Arabidopsis thaliana At1g61900 Uncharacterized GPI-anchored protein At1g61900

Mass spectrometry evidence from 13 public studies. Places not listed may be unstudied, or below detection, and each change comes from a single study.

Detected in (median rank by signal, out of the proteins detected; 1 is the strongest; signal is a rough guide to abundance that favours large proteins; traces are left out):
- leaf epidermis (Arabidopsis thaliana with Fusarium graminearum)  rank 860 of 3600 (1 study)
- leaf epidermis  rank 1100 of 3700 (1 study)
- leaf  rank 1900 of 4300 (1 study)
- seedling  rank 2300 of 5700 (4 studies, 2000 to 2600)
- shoot  rank 2900 of 4500 (2 studies, 2200 to 3600)
- whole plant  rank 3400 of 5600 (2 studies, 2400 to 4400)
- seed  rank 5300 of 7800 (1 study)

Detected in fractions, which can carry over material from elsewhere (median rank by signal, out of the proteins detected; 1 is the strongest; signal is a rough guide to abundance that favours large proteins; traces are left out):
- cultured cells, clathrin-coated vesicles  rank 280 of 3400 (1 study)

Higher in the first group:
- snap33-1 mutant vs wild type [12-day-old Arabidopsis thaliana seedlings]: 1.6-fold (n=3)
- carbon starvation vs control with carbon [Arabidopsis thaliana Col-0 plants]: 2.3-fold (n=4)
- carbon starvation vs control with carbon, in atg5 knockout [Arabidopsis thaliana plants]: 1.8-fold (n=4)
- carbon starvation vs control with carbon, in atg7 knockout [Arabidopsis thaliana plants]: 2.4-fold (n=4)
- carbon starvation vs control with carbon, in atg8 nine-gene mutant [Arabidopsis thaliana plants]: 2.1-fold (n=4)